# Protein preY, mitochondrial (Pyurf) in Mus musculus

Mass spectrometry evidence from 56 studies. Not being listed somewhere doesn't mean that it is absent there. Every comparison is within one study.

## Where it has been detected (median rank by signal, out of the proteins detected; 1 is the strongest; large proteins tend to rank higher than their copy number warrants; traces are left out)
  quadriceps muscle  rank 730 of 4700 (2 studies, 360 to 1100)
  soleus muscle  rank 1100 of 2700 (3 studies, 800 to 1900)
  brown adipose tissue  rank 1700 of 6000 (3 studies, 1300 to 5400)
  right ventricle  rank 1800 of 5000 (2 studies, 1400 to 2300)
  gastrocnemius muscle  rank 2000 of 4700 (2 studies, 1300 to 2600)
  heart left ventricle  rank 1900 of 4200 (1 study)
  heart  rank 1900 of 4400 (13 studies, middle half 1300 to 2500)
  cardiomyocytes  rank 2400 of 5500 (1 study)
  Purkinje cells  rank 1700 of 2600 (1 study)
  hepatocytes  rank 2400 of 5300 (2 studies, 510 to 4400)
  left ventricle  rank 2500 of 4900 (3 studies, 1200 to 3500)
  liver  rank 2800 of 6100 (14 studies, middle half 2300 to 3600)
  right atrium  rank 2700 of 5500 (1 study)
  colon epithelium (Mus musculus with Citrobacter rodentium)  rank 2900 of 6300 (1 study)
  hypothalamus  rank 2900 of 6300 (2 studies, 1500 to 4300)
  left atrium  rank 2700 of 5500 (1 study)
  kidney tubules  rank 3200 of 6600 (1 study)
  skeletal muscle  rank 2500 of 3800 (5 studies, 1000 to 3100)
  small cell lung cancer cells  rank 3600 of 5700 (1 study)
  kidney  rank 4200 of 7400 (4 studies, 2900 to 7300)
  CD8+ T cells  rank 4500 of 7900 (1 study)
  brain  rank 4700 of 7100 (2 studies, 3700 to 5700)
  intestine  rank 5300 of 8000 (1 study)

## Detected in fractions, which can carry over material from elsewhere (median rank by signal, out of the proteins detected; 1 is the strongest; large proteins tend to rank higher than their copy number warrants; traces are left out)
  heart, mitochondria  rank 350 of 1200 (1 study)

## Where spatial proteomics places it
  mitochondrion  liver

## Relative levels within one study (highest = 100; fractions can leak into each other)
  left ventricle 100, right ventricle 71, right atrium 24, left atrium 18

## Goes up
  brain of C57BL/6J mice; 4 weeks vs 1 week of age: quantified only in 4 weeks (n=9)
  kidney of C57BL/6J mice; 4 weeks vs 1 week of age: 1.9x (n=10)
  right ventricle of adult mice; chronic hypoxia vs standard chow diet (normoxia): 4.6x (n=4)
  subcutaneous white adipose tissue of male C57BL/6J mice; cold (5 °C) vs thermoneutral (30 °C), 3 weeks: 2.1x (n=5)

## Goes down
  ultrapure mitochondria isolated from hearts of 17-week-old mice; Ssbp1 knockout vs control: 1.6x (n=5)
  heart tissue of mice; heterozygous Chchd10 mutant knock-in vs wild type: 1.7x (n=4)
  NP-40 soluble fraction of left ventricles of 14-17 week old mice; Rbm20 P635L knock-in vs wild type: 1.3x (n=6)
  NP-40 soluble fraction of left ventricles of 14-17 week old mice; Rbm20 R636Q knock-in vs wild type: 1.5x (n=6)
  livers of adult female mice after 24 h fasting; hepatocyte Tsc1 knockout with RagA GTP vs wild type: 1.4x (n=4)
  liver of adult male B6129SF1/J mice; Western diet with sugar water vs low-fat control diet: 3.3x (n=10)
  primary hepatocytes isolated from liver of adult male C57BL/6NTac mice and 2D-cultured vs liver of adult male C57BL/6NTac mice; 24 h 2D culture of primary hepatocytes vs whole liver: 4.4x (n=8)
  right ventricle of mice; Pkp2 conditional knockout vs control: 1.5x (n=5)

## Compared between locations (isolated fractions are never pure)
  heart tissue of mice; left atrium vs left ventricle: 5.1x lower (n=3)
  heart tissue of mice; right atrium vs right ventricle: 2.9x lower (n=3)